LC8 – Dynein light chain in Sus scrofa

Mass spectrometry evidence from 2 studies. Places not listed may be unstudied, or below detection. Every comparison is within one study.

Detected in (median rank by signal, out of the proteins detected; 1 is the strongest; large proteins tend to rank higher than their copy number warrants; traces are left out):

- cecum | #140 of 3500 (1 study)
- distal colon | #330 of 3200 (1 study)
- granulosa cells | #590 of 4300 (1 study)
- jejunum | #730 of 3500 (1 study)
- duodenum | #1500 of 3500 (1 study)
- stomach pylorus | #1700 of 3000 (1 study)